## Homo sapiens Epidermal growth factor receptor kinase substrate 8-like protein 2 (EPS8L2) [Q9H6S3] (entries 1 to 228 of 684)

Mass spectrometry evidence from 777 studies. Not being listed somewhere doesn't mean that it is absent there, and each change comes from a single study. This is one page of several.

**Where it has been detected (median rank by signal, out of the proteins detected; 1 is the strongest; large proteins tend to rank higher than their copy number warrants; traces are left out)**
  giant cell tumor of bone cells  no. 230 of 7000 (1 study)
  luminal progenitor cells  no. 220 of 5800 (1 study)
  SK-BR-3 cells  no. 240 of 5600 (3 studies, 110 to 340)
  3D intestinal model  no. 110 of 1100 (1 study)
  low-grade serous ovarian carcinoma cell lines  no. 290 of 5500 (1 study)
  SKOV3-IP1 cells  no. 320 of 6300 (1 study)
  3D intestinal model (Homo sapiens with Entamoeba histolytica)  no. 140 of 1200 (1 study)
  H292 cells  no. 170 of 1700 (1 study)
  small intestine epithelium  no. 140 of 890 (1 study)
  VL-17A cells  no. 370 of 6100 (1 study)
  SK-OV-3 cells  no. 300 of 3900 (5 studies, 130 to 940)
  kidney tubulointerstitium  no. 420 of 6800 (1 study)
  organotypic epidermis  no. 420 of 6700 (1 study)
  EGI-1 cells  no. 400 of 5800 (1 study)
  NUGC-4 cells  no. 270 of 2300 (1 study)
  ACHN cells  no. 350 of 3400 (1 study)
  A-498 cells  no. 440 of 5300 (2 studies, 350 to 540)
  SNU-C5 cells (Homo sapiens with Escherichia coli)  no. 580 of 9100 (1 study)
  MCF7 and T47D cells  no. 530 of 7400 (1 study)
  SNU-C5 cells  no. 560 of 8000 (1 study)
  kidney tubular epithelial cells  no. 610 of 9200 (1 study)
  ABC-1 cells  no. 380 of 3300 (1 study)
  urothelial cells (Homo sapiens with BK polyomavirus)  no. 610 of 7500 (1 study)
  NUGC cells  no. 340 of 2200 (1 study)
  SCC61 cells  no. 420 of 3300 (1 study)
  urothelial cells  no. 640 of 7500 (1 study)
  cultured breast cell line  no. 620 of 6900 (1 study)
  intestinal epithelial cell monolayers  no. 550 of 5500 (1 study)
  SCC13 cells  no. 490 of 4400 (1 study)
  RERF-LC-KJ cells  no. 420 of 3300 (1 study)
  mammary epithelial and breast cancer cell lines  no. 500 of 4300 (1 study)
  Hep3B2.1-7 cells  no. 620 of 6600 (1 study)
  LS180 cells  no. 830 of 11000 (1 study)
  renal proximal tubular epithelial cells  no. 720 of 7500 (1 study)
  DLD-1 cells  no. 510 of 3800 (9 studies, middle half 390 to 950)
  urothelial tumoroids  no. 510 of 3800 (1 study)
  renal proximal tubular epithelial cells (Homo sapiens with BK polyomavirus)  no. 740 of 7500 (1 study)
  skin organoid epidermis  no. 710 of 7100 (1 study)
  HBEC3-KT cells  no. 580 of 4600 (1 study)
  podocytes  no. 440 of 2700 (2 studies, 360 to 530)
  trophoblast stem cells  no. 620 of 5200 (2 studies, 530 to 700)
  LS1034 cells  no. 760 of 7900 (1 study)
  jejunal enterocytes  no. 680 of 6200 (1 study)
  VM-Cub-1 cells  no. 430 of 2400 (1 study)
  enteroids  no. 710 of 6300 (1 study)
  RCC4 cells  no. 710 of 6300 (1 study)
  OE19 cells  no. 520 of 3200 (1 study)
  SNU-423 cells  no. 740 of 6600 (1 study)
  kidney tubules  no. 640 of 5000 (1 study)
  SQ20B cells  no. 520 of 3200 (1 study)
  tumor  no. 720 of 6200 (1 study)
  IGROV1 cells  no. 660 of 5200 (1 study)
  Huh7 cells (Homo sapiens with Severe acute respiratory syndrome coronavirus 2)  no. 600 of 4200 (1 study)
  RPTEC/TERT1 cells  no. 540 of 3300 (2 studies, 470 to 610)
  HT-29 cells  no. 800 of 7100 (6 studies, 190 to 2600)
  RMG-1 cells  no. 480 of 2500 (1 study)
  bronchial epithelial cells (Homo sapiens with Severe acute respiratory syndrome coronavirus 2)  no. 700 of 5400 (1 study)
  NCI-H292 cells  no. 440 of 2000 (1 study)
  cervical squamous cell carcinoma cells  no. 780 of 6300 (1 study)
  bronchial epithelial cells (Homo sapiens with Severe acute respiratory syndrome-related coronavirus)  no. 730 of 5400 (1 study)
  NIH:OVCAR-3 cells  no. 700 of 4900 (1 study)
  ovarian carcinoma  no. 670 of 4400 (1 study)
  H226 cells  no. 570 of 3100 (1 study)
  HepAD38 cells  no. 680 of 4400 (1 study)
  esophageal epithelium  no. 520 of 2500 (1 study)
  Calu-3 cells (Homo sapiens with Severe acute respiratory syndrome coronavirus 2)  no. 900 of 7400 (4 studies, 560 to 1500)
  colon goblet cells  no. 860 of 6800 (1 study)
  amnion  no. 480 of 2100 (1 study)
  MCF10A cells  no. 800 of 5600 (9 studies, middle half 770 to 950)
  kidney cortex  no. 730 of 4600 (2 studies, 650 to 810)
  jejunal enteroids  no. 910 of 6700 (1 study)
  intestinal organoid monolayers (Homo sapiens with microbial community)  no. 890 of 6300 (1 study)
  Ishikawa cells  no. 820 of 5400 (2 studies, 730 to 910)
  AGS cells  no. 810 of 5300 (3 studies, 450 to 3000)
  esophagus  no. 590 of 2800 (6 studies, 330 to 1400)
  cartilage chondrocytes  no. 620 of 3100 (1 study)
  N/TERT keratinocytes  no. 780 of 4700 (1 study)
  colon organoids  no. 660 of 3300 (3 studies, 500 to 1000)
  CaOV3 cells  no. 820 of 5000 (1 study)
  colorectal cancer organoids  no. 920 of 6200 (3 studies, 840 to 2100)
  jejunal mucosa  no. 930 of 6400 (1 study)
  bronchial epithelial cells  no. 710 of 3700 (3 studies, 660 to 1200)
  bronchoalveolar lavage fluid  no. 510 of 1900 (4 studies, 220 to 790)
  pancreatic cancer cell lines  no. 700 of 3500 (1 study)
  bile  no. 530 of 2000 (2 studies, 450 to 620)
  epidermis of skin equivalent  no. 720 of 3700 (1 study)
  BT-20 cells  no. 930 of 6000 (2 studies, 870 to 980)
  ovarian clear cell carcinoma cells  no. 940 of 6100 (1 study)
  SiHa cells (Homo sapiens with Human papillomavirus type 16)  no. 760 of 3900 (1 study)
  Panc 10.05 cells  no. 900 of 5500 (1 study)
  T24 cells  no. 810 of 4400 (4 studies, 270 to 850)
  JHOC-5 cells  no. 1000 of 6900 (2 studies, 580 to 1500)
  articular chondrocytes  no. 1000 of 7200 (1 study)
  epidermis  no. 590 of 2300 (3 studies, 380 to 820)
  OECM-1 cells  no. 1000 of 6700 (1 study)
  A549 cells (Homo sapiens with Simian adenovirus Y25 with Severe acute respiratory syndrome coronavirus 2)  no. 1000 of 6400 (1 study)
  H441 cells  no. 1100 of 7700 (2 studies, 600 to 1600)
  sputum  no. 560 of 1900 (2 studies, 490 to 640)
  A549 cells (Homo sapiens with Human adenovirus C serotype 5)  no. 960 of 5600 (1 study)
  PL45 cells  no. 640 of 2500 (1 study)
  intestinal organoids  no. 450 of 1200 (2 studies, 150 to 740)
  hepatocyte spheroids  no. 740 of 3200 (3 studies, 730 to 960)
  pancreatic neuroendocrine neoplasm  no. 1100 of 7000 (1 study)
  amniotic fluid cells  no. 560 of 1800 (3 studies, 470 to 1100)
  pancreatic duct-like organoids  no. 950 of 5200 (2 studies, 920 to 990)
  ileum  no. 800 of 3500 (1 study)
  prostate tumor orthograft (Homo sapiens with Mus musculus)  no. 730 of 3000 (1 study)
  COR-L24 cells  no. 1200 of 8500 (1 study)
  liver spheroids  no. 830 of 3700 (2 studies, 790 to 860)
  tubulointerstitium  no. 490 of 1300 (1 study)
  placenta barrier model  no. 1100 of 7000 (1 study)
  HMC3 cells  no. 1200 of 8100 (2 studies, 800 to 1700)
  MDA-MB-231-LM2 cells  no. 1000 of 5600 (1 study)
  HPAF-II cells  no. 850 of 3800 (2 studies, 830 to 880)
  HPAC cells  no. 680 of 2400 (3 studies, 670 to 1200)
  A549 cells  no. 1100 of 6200 (30 studies, middle half 930 to 1500)
  SW1990 cells  no. 1200 of 7000 (1 study)
  786-O cells  no. 620 of 1900 (2 studies, 470 to 760)
  T47D cells  no. 980 of 4800 (7 studies, 540 to 1200)
  SU.86.86 cells  no. 1300 of 7900 (1 study)
  honeycomb cyst airway  no. 850 of 3500 (1 study)
  metastatic pancreatic ductal adenocarcinoma tumor  no. 1200 of 7000 (1 study)
  epithelium overlying fibroblastic foci  no. 730 of 2500 (1 study)
  primary hepatocytes  no. 1000 of 4900 (3 studies, 900 to 1200)
  Caki-2 cells  no. 670 of 2100 (2 studies, 620 to 720)
  patient-derived tumoroids  no. 1200 of 6600 (1 study)
  HK-2 cells (Homo sapiens with Severe acute respiratory syndrome coronavirus 2)  no. 970 of 4300 (1 study)
  HEK293A cells  no. 980 of 4400 (1 study)
  OVSAHO cells  no. 1000 of 5000 (1 study)
  SCaBER cells  no. 1100 of 5400 (1 study)
  PC-3 cells  no. 1200 of 6400 (9 studies, middle half 1100 to 2000)
  HaCaT cells  no. 930 of 3900 (7 studies, 570 to 1200)
  prostate cancer organoids  no. 1300 of 7100 (1 study)
  Caco-2 cells  no. 1000 of 4900 (6 studies, 33 to 3400)
  cancer cell lines  no. 1200 of 6600 (1 study)
  urothelial tumor cells  no. 920 of 3700 (1 study)
  Caki-1 cells  no. 710 of 2200 (3 studies, 320 to 830)
  Capan-2 cells  no. 740 of 2400 (3 studies, 700 to 820)
  keratinocytes  no. 980 of 4200 (5 studies, 370 to 2400)
  HepG2 cells  no. 1200 of 5800 (21 studies, middle half 970 to 1300)
  A549 cells (Homo sapiens with Influenza B virus)  no. 1100 of 5300 (1 study)
  ARPE-19 cells  no. 1200 of 6600 (2 studies, 880 to 1600)
  small airway  no. 780 of 2600 (1 study)
  NCI-H660 cells  no. 1500 of 9500 (1 study)
  epidermal keratinocytes  no. 830 of 2900 (3 studies, 550 to 1600)
  SW1710 cells  no. 780 of 2500 (1 study)
  HaCaT cells (Homo sapiens with Human alphaherpesvirus 1)  no. 1200 of 5800 (1 study)
  gingiva  no. 590 of 1400 (1 study)
  lung  no. 1200 of 5800 (5 studies, 1000 to 2000)
  Calu-3 cells  no. 1400 of 7400 (2 studies, 810 to 1900)
  Caco-2 cells (Homo sapiens with Severe acute respiratory syndrome coronavirus 2)  no. 1100 of 5100 (4 studies, 450 to 1300)
  AsPC-1 cells  no. 1000 of 4000 (3 studies, 940 to 1500)
  tear fluid  no. 830 of 2700 (6 studies, 370 to 930)
  Tig120 fibroblasts  no. 940 of 3500 (1 study)
  GP2d cells  no. 1300 of 6200 (1 study)
  OVCAR-3 cells  no. 1400 of 7300 (3 studies, 710 to 4800)
  craniopharyngioma  no. 1200 of 5300 (1 study)
  hepatocytes  no. 980 of 3500 (7 studies, 670 to 1400)
  NCI-H1568 cells  no. 1400 of 7200 (1 study)
  HFFF2 cells  no. 1400 of 6700 (1 study)
  kidney  no. 920 of 3100 (8 studies, middle half 800 to 1100)
  MDA-MB-231 cells  no. 1100 of 4600 (34 studies, middle half 860 to 1300)
  A431/CCKBR cells  no. 990 of 3500 (1 study)
  uterine fluid  no. 830 of 2400 (1 study)
  limbal epithelial stem cells  no. 1100 of 4100 (1 study)
  A549-hACE2 cells  no. 1400 of 6700 (1 study)
  A549-hACE2 cells (Homo sapiens with Severe acute respiratory syndrome coronavirus 2)  no. 1400 of 6700 (1 study)
  A549-ACE2 cells (Homo sapiens with Severe acute respiratory syndrome coronavirus 2)  no. 1300 of 6000 (2 studies, 970 to 1700)
  pancreatic cancer cells  no. 1400 of 7000 (2 studies, 1000 to 1800)
  tear fluid and conjunctival cells  no. 560 of 1100 (1 study)
  liver metastasis  no. 1400 of 7000 (1 study)
  MDA-MB-468 cells  no. 1300 of 5600 (5 studies, 880 to 1500)
  LM3 cells  no. 1300 of 5300 (1 study)
  HCT116 cells  no. 1300 of 5400 (31 studies, middle half 1100 to 1600)
  ileal surface epithelium  no. 560 of 1100 (1 study)
  A549 cells (Homo sapiens with Severe acute respiratory syndrome coronavirus 2)  no. 1100 of 4100 (4 studies, 700 to 1300)
  urine  no. 730 of 1700 (8 studies, middle half 550 to 890)
  A549-ACE2 cells  no. 1400 of 6000 (2 studies, 1000 to 1700)
  endometrial organoids  no. 580 of 1100 (1 study)
  DU145 cells  no. 1400 of 6200 (2 studies, 1100 to 1700)
  A549 cells (Homo sapiens with Influenza A virus)  no. 1500 of 7100 (4 studies, 1200 to 1800)
  MFM223 and MDA-MB-231 cells  no. 1500 of 6900 (1 study)
  LNCaP AI cells  no. 1500 of 6700 (1 study)
  OKF6/TERT1 cells  no. 1200 of 4100 (1 study)
  osteoblasts  no. 1500 of 7100 (1 study)
  UMRC-2 cells  no. 900 of 2400 (1 study)
  SW480 cells  no. 1500 of 6500 (9 studies, middle half 1100 to 1900)
  breast tumor  no. 1200 of 4400 (6 studies, 790 to 2500)
  SW1463 cells  no. 1700 of 8600 (1 study)
  AMO-1 cells  no. 1300 of 5300 (1 study)
  HUVEC-CS cells  no. 1400 of 5900 (1 study)
  CHME3 cells  no. 1100 of 3800 (1 study)
  A431 cells  no. 1500 of 6200 (4 studies, 1000 to 3100)
  iPSC-derived myoblasts  no. 1400 of 5700 (1 study)
  hepatocyte-like cells  no. 1100 of 3300 (1 study)
  colorectal adenoma  no. 1400 of 5200 (2 studies, 1000 to 1700)
  mesangial cells  no. 1600 of 6800 (1 study)
  HCCLM3 cells  no. 1500 of 5800 (1 study)
  embryo  no. 660 of 1200 (1 study)
  RT-112 cells  no. 980 of 2600 (2 studies, 760 to 1200)
  Huh7 cells  no. 1600 of 7200 (9 studies, middle half 1500 to 2300)
  liver microtissues  no. 710 of 1300 (1 study)
  synovial fibroblasts  no. 1500 of 6000 (1 study)
  glomeruli  no. 1200 of 4000 (2 studies, 1200 to 1300)
  BT12 cells  no. 960 of 2400 (1 study)
  pancreatic β-like cell spheroids  no. 960 of 2400 (1 study)
  exocrine pancreas  no. 1500 of 5800 (2 studies, 1400 to 1600)
  JSQ-3 cells  no. 1100 of 3300 (1 study)
  MCF-7 cells  no. 1400 of 5200 (26 studies, middle half 1200 to 1800)
  skin  no. 1200 of 3700 (7 studies, 940 to 3000)
  ocular surface  no. 800 of 1600 (1 study)
  BxPC-3 cells  no. 980 of 2400 (1 study)
  1321N1 cells  no. 2100 of 11000 (1 study)
  LS174T cells  no. 1400 of 4700 (2 studies)
  oral squamous cell carcinoma tissue  no. 840 of 1700 (1 study)
  alveolar type 2 epithelial cells  no. 1000 of 2600 (1 study)
  BeWo b30 cells  no. 1300 of 4000 (1 study)
  CFPAC-1 cells  no. 960 of 2200 (2 studies, 920 to 1000)
  gingival fibroblasts (Homo sapiens with Human alphaherpesvirus 1)  no. 1500 of 5200 (1 study)
  transplanted colon organoids  no. 1400 of 4700 (1 study)
  bone marrow mesenchymal stromal cells  no. 1400 of 4800 (2 studies, 1400 to 1500)
  gastric cancer cell lines  no. 1800 of 7500 (1 study)
  intrahepatic cholangiocarcinoma cell lines  no. 1100 of 2700 (1 study)
  pancreas  no. 1600 of 6200 (3 studies, 870 to 1900)
  KURAMOCHI cells  no. 1500 of 5100 (1 study)
  pancreatic tumor epithelium  no. 1200 of 3200 (1 study)
  ovarian tumor  no. 1800 of 7300 (3 studies, 1600 to 2900)
  MDA-MB-415 cells  no. 1300 of 4000 (1 study)